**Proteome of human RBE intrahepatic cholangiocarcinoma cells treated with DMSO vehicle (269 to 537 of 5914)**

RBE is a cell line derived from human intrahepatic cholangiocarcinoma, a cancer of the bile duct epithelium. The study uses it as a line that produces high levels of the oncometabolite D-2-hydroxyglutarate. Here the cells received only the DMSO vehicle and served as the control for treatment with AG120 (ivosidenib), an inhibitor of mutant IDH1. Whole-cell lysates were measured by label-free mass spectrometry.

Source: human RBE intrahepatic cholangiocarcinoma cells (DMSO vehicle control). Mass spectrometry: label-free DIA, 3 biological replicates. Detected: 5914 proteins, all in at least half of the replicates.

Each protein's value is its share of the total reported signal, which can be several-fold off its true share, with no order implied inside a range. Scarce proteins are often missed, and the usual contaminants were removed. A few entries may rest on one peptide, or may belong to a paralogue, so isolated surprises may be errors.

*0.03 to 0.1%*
Gene	Name
AARS1	Alanine--tRNA ligase, cytoplasmic
ABCF2	ATP-binding cassette sub-family F member 2
ACAT1	Acetyl-CoA acetyltransferase, mitochondrial
ACLY	ATP-citrate synthase
ACTN4	Alpha-actinin-4
ADSS2	Adenylosuccinate synthetase isozyme 2
AHCY	Adenosylhomocysteinase
AHNAK	Neuroblast differentiation-associated protein AHNAK
AIMP2	Aminoacyl tRNA synthase complex-interacting multifunctional protein 2
AIP	AH receptor-interacting protein
AKR1B1	Aldo-keto reductase family 1 member B1
AKR1B10	Aldo-keto reductase family 1 member B10
ALCAM	CD166 antigen
ALDH18A1	Delta-1-pyrroline-5-carboxylate synthase
ALDH1A3	Retinaldehyde dehydrogenase 3
ALDH3B1	Aldehyde dehydrogenase family 3 member B1
ANXA3	Annexin A3
AP2B1	AP-2 complex subunit beta
APEX1	DNA repair nuclease/redox regulator APEX1
ARPC4	Actin-related protein 2/3 complex subunit 4
ARPC5L	Actin-related protein 2/3 complex subunit 5-like protein
ATP1A1	Sodium/potassium-transporting ATPase subunit alpha-1
ATP1B1	Sodium/potassium-transporting ATPase subunit beta-1
ATP5F1C	ATP synthase F(1) complex subunit gamma, mitochondrial
ATP5ME	ATP synthase F(0) complex subunit e, mitochondrial
ATP5PO	ATP synthase peripheral stalk subunit OSCP, mitochondrial
ATP6V1A	V-type proton ATPase catalytic subunit A
B4DLN1	cDNA FLJ60124, highly similar to Mitochondrial dicarboxylate carrier
BAX	Apoptosis regulator BAX
BZW2	eIF5-mimic protein 1
CAD	Multifunctional protein CAD
CALM1/CALM2/CALM3	Calmodulin-1
CAPZA1	F-actin-capping protein subunit alpha-1
CAPZA2	F-actin-capping protein subunit alpha-2
CAPZB	F-actin-capping protein subunit beta
CCT6A	T-complex protein 1 subunit zeta
CD44	CD44 antigen
CDK1	Cyclin-dependent kinase 1
CDK9	Cyclin-dependent kinase 9
CDV3	Protein CDV3 homolog
CEPT1	Choline/ethanolaminephosphotransferase 1
CHD4	Chromodomain-helicase-DNA-binding protein 4
CLNS1A	Methylosome subunit pICln
CLTCL1	Clathrin heavy chain 2
CMPK1	UMP-CMP kinase
CNDP2	Cytosolic non-specific dipeptidase
CNPY2	Protein canopy homolog 2
COPA	Coatomer subunit alpha
COX5B	Cytochrome c oxidase subunit 5B, mitochondrial
COX6B1	Cytochrome c oxidase subunit 6B1
CPNE1	Copine-1
CRYZ	Quinone oxidoreductase
CTTN	Src substrate cortactin
DDT	D-dopachrome decarboxylase
DDX1	ATP-dependent RNA helicase DDX1
DDX27	Probable ATP-dependent RNA helicase DDX27
DDX39B	Spliceosome RNA helicase DDX39B
DDX46	Probable ATP-dependent RNA helicase DDX46
DDX5	Probable ATP-dependent RNA helicase DDX5
DEK	Protein DEK
DENND1C	DENN domain-containing protein 1C
DES	Desmin
DHX9	ATP-dependent RNA helicase A
DLST	Dihydrolipoyllysine-residue succinyltransferase component of 2-oxoglutarate dehydrogenase complex, mitochondrial
DNAJB1	DnaJ homolog subfamily B member 1
DPYSL2	Dihydropyrimidinase-related protein 2
DPYSL4	Dihydropyrimidinase-related protein 4
DRG1	Developmentally-regulated GTP-binding protein 1
DSTN	Destrin
ECHS1	Enoyl-CoA hydratase, mitochondrial
EFTUD2	116 kDa U5 small nuclear ribonucleoprotein component
EIF3A	Eukaryotic translation initiation factor 3 subunit A
EIF3B	Eukaryotic translation initiation factor 3 subunit B
EIF4A3	Eukaryotic initiation factor 4A-III
EIF4G1	Eukaryotic translation initiation factor 4 gamma 1
EIF4H	Eukaryotic translation initiation factor 4H
EIF5A	Eukaryotic translation initiation factor 5A-1
EIF6	Eukaryotic translation initiation factor 6
EMD	Emerin
EML2	Echinoderm microtubule-associated protein-like 2
EPRS1	Bifunctional glutamate/proline--tRNA ligase
ESD	S-formylglutathione hydrolase
ETFA	Electron transfer flavoprotein subunit alpha, mitochondrial
FARSB	Phenylalanine--tRNA ligase beta subunit
FKBP4	Peptidyl-prolyl cis-trans isomerase FKBP4
G3BP1	Ras GTPase-activating protein-binding protein 1
GARS1	Glycine--tRNA ligase
GART	Trifunctional purine biosynthetic protein adenosine-3
GCN1	Stalled ribosome sensor GCN1
GDI2	Rab GDP dissociation inhibitor beta
GET3	ATPase GET3
GLRX3	Glutaredoxin-3
GNL3	Guanine nucleotide-binding protein-like 3
GNS	N-acetylglucosamine-6-sulfatase
GTF2I	General transcription factor II-I
GTPBP4	GTP-binding protein 4
H1-4	Histone H1.4
H2AC21	Histone H2A type 2-B
H2AZ1/H2AZ2	Histone H2A.Z
H2BC18/H2BC9	Histone H2B type 2-F
H2BC5	Histone H2B type 1-D
H3-3A	Histone H3.3
H3-7	Histone H3-7
HADHA	Trifunctional enzyme subunit alpha, mitochondrial
HLA-A	HLA class I histocompatibility antigen, A alpha chain
HNRNPH3	Heterogeneous nuclear ribonucleoprotein H3
HNRNPUL2	Heterogeneous nuclear ribonucleoprotein U-like protein 2
HSDL2	Hydroxysteroid dehydrogenase-like protein 2
HSPA2	Heat shock-related 70 kDa protein 2
HSPA4	Heat shock 70 kDa protein 4
HSPA4L	Heat shock 70 kDa protein 4L
IDH1	Isocitrate dehydrogenase [NADP] cytoplasmic
IGF2BP3	Insulin-like growth factor 2 mRNA-binding protein 3
ILF3	Interleukin enhancer-binding factor 3
IMPDH2	Inosine-5'-monophosphate dehydrogenase 2
IPO4	Importin-4
IPO5	Importin-5
ITGA3	Integrin alpha-3
ITGB4	Integrin beta-4
ITGB5	Integrin beta-5
JMJD6	Bifunctional arginine demethylase and lysyl-hydroxylase JMJD6
JPT2	Jupiter microtubule associated homolog 2
KIF5B	Kinesin-1 heavy chain
KPNA2	Importin subunit alpha-1
LAP3	Cytosol aminopeptidase
LARS1	Leucine--tRNA ligase, cytoplasmic
LONP1	Lon protease homolog, mitochondrial
LRRC59	Leucine-rich repeat-containing protein 59
LSM12	Protein LSM12
MAPK1IP1L	MAPK-interacting and spindle-stabilizing protein-like
MARS1	Methionine--tRNA ligase, cytoplasmic
MATR3	Matrin-3
MCCC2	Methylcrotonoyl-CoA carboxylase beta chain, mitochondrial
MCM3	DNA replication licensing factor MCM3
MCM5	DNA replication licensing factor MCM5
MCM6	DNA replication licensing factor MCM6
MCM7	DNA replication licensing factor MCM7
MGAT2	Alpha-1,6-mannosyl-glycoprotein 2-beta-N-acetylglucosaminyltransferase
MRPL19	Large ribosomal subunit protein bL19m
MRPL51	Large ribosomal subunit protein mL51
MTCH2	Mitochondrial carrier homolog 2
MTHFD1	C-1-tetrahydrofolate synthase, cytoplasmic
MYDGF	Myeloid-derived growth factor
MYH10	Myosin-10
MYO1B	Unconventional myosin-Ib
MYO1C	Unconventional myosin-Ic
MYOF	Myoferlin
NAP1L4	Nucleosome assembly protein 1-like 4
NDUFA13	NADH dehydrogenase [ubiquinone] 1 alpha subcomplex subunit 13
NIBAN2	Protein Niban 2
NIT2	Omega-amidase NIT2
NMT1	Glycylpeptide N-tetradecanoyltransferase 1
NNT	NAD(P) transhydrogenase, mitochondrial
NOP58	Nucleolar protein 58
NPEPPS	Puromycin-sensitive aminopeptidase
NRAS	GTPase NRas
NSUN2	RNA cytosine C(5)-methyltransferase NSUN2
NUP155	Nuclear pore complex protein Nup155
NUTF2	Nuclear transport factor 2
PABPC4	Polyadenylate-binding protein 4
PDCD5	Programmed cell death protein 5
PDLIM1	PDZ and LIM domain protein 1
PELP1	Proline-, glutamic acid- and leucine-rich protein 1
PGD	6-phosphogluconate dehydrogenase, decarboxylating
PGLS	6-phosphogluconolactonase
PGRMC1	Membrane-associated progesterone receptor component 1
PGRMC2	Membrane-associated progesterone receptor component 2
PHGDH	D-3-phosphoglycerate dehydrogenase
PLS3	Plastin-3
PON2	Serum paraoxonase/arylesterase 2
PPIC	Peptidyl-prolyl cis-trans isomerase C
PPP1CC	Serine/threonine-protein phosphatase PP1-gamma catalytic subunit
PPP2R1A	Serine/threonine-protein phosphatase 2A 65 kDa regulatory subunit A alpha isoform
PRKCA	Protein kinase C alpha type
PRKCSH	Glucosidase 2 subunit beta
PRKDC	DNA-dependent protein kinase catalytic subunit
PRPS1	Ribose-phosphate pyrophosphokinase 1
PSMA3	Proteasome subunit alpha type-3
PSMB6	Proteasome subunit beta type-6
PSMD14	26S proteasome non-ATPase regulatory subunit 14
PSMD5	26S proteasome non-ATPase regulatory subunit 5
PSME3	Proteasome activator complex subunit 3
PTPA	Serine/threonine-protein phosphatase 2A activator
PTTG1IP	Pituitary tumor-transforming gene 1 protein-interacting protein
PYCR2	Pyrroline-5-carboxylate reductase 2
PYGB	Glycogen phosphorylase, brain form
RAB10	Ras-related protein Rab-10
RAB5C	Ras-related protein Rab-5C
RAB7A	Ras-related protein Rab-7a
RACK1	Small ribosomal subunit protein RACK1
RAN	GTP-binding nuclear protein Ran
RAP1B	Ras-related protein Rap-1b
RARS1	Arginine--tRNA ligase, cytoplasmic
RBM14	RNA-binding protein 14
RBM39	RNA-binding protein 39
RDX	Radixin
RHOA	Transforming protein RhoA
RPL13A	Large ribosomal subunit protein uL13
RPL18	Large ribosomal subunit protein eL18
RPL19	Large ribosomal subunit protein eL19
RPL22	Large ribosomal subunit protein eL22
RPL23A	Large ribosomal subunit protein uL23
RPL26	Large ribosomal subunit protein uL24
RPL32	60S ribosomal protein L32
RPL8	Large ribosomal subunit protein uL2
RPS13	Small ribosomal subunit protein uS15
RPS24	Small ribosomal subunit protein eS24
RPS26	Small ribosomal subunit protein eS26
RPS27A	Ubiquitin-ribosomal protein eS31 fusion protein
RPS27L	Ribosomal protein eS27-like
RPS29	Small ribosomal subunit protein uS14
RPS3A	Small ribosomal subunit protein eS1
RPS6	Small ribosomal subunit protein eS6
RSL1D1	Ribosomal L1 domain-containing protein 1
RUVBL1	RuvB-like 1
SARNP	SAP domain-containing ribonucleoprotein
SEPTIN9	Septin-9
SERPINB1	Leukocyte elastase inhibitor
SFXN1	Sideroflexin-1
SFXN3	Sideroflexin-3
SLC1A5	Neutral amino acid transporter B(0)
SLC25A24	Mitochondrial adenyl nucleotide antiporter SLC25A24
SLC25A6	ADP/ATP translocase 3
SNRPD3	Small nuclear ribonucleoprotein Sm D3
SNU13	NHP2-like protein 1
SNX5	Sorting nexin-5
SPTAN1	Spectrin alpha chain, non-erythrocytic 1
SPTBN1	Spectrin beta chain, non-erythrocytic 1
SRSF9	Serine/arginine-rich splicing factor 9
SSRP1	FACT complex subunit SSRP1
STIP1	Stress-induced-phosphoprotein 1
STMN1	Stathmin
STOML2	Stomatin-like protein 2, mitochondrial
SUPT16H	FACT complex subunit SPT16
TARS1	Threonine--tRNA ligase 1, cytoplasmic
TCEA1	Transcription elongation factor A protein 1
TDRD7	Tudor domain-containing protein 7
TLN1	Talin-1
TMPO	Lamina-associated polypeptide 2, isoforms beta/gamma
TOMM20	Mitochondrial import receptor subunit TOM20 homolog
TOP2A	DNA topoisomerase 2-alpha
TRA2A	Transformer-2 protein homolog alpha
TRAP1	Heat shock protein 75 kDa, mitochondrial
TUBA4A	Tubulin alpha-4A chain
TUBB3	Tubulin beta-3 chain
TXNL1	Thioredoxin-like protein 1
U2AF1	Splicing factor U2AF 35 kDa subunit
UBE2D3/UBE2D2	Ubiquitin-conjugating enzyme E2 D3
UBE2V2	Ubiquitin-conjugating enzyme E2 variant 2
UBQLN1	Ubiquilin-1
UBR4	E3 ubiquitin-protein ligase UBR4
UFD1	Ubiquitin recognition factor in ER-associated degradation protein 1
UMPS	Uridine 5'-monophosphate synthase
UQCRFS1	Cytochrome b-c1 complex subunit Rieske, mitochondrial
VASP	Vasodilator-stimulated phosphoprotein
VAV2	Guanine nucleotide exchange factor VAV2
VBP1	Prefoldin subunit 3
VPS35	Vacuolar protein sorting-associated protein 35
VPS4A	Vacuolar protein sorting-associated protein 4A
VTA1	Vacuolar protein sorting-associated protein VTA1 homolog
WARS1	Tryptophan--tRNA ligase, cytoplasmic
WEE2	Wee1-like protein kinase 2
XRCC6	X-ray repair cross-complementing protein 6
XRN2	5'-3' exoribonuclease 2
YARS1	Tyrosine--tRNA ligase, cytoplasmic
YWHAB	14-3-3 protein beta/alpha
YWHAE	14-3-3 protein epsilon
YWHAQ	14-3-3 protein theta
ZNF706	Zinc finger protein 706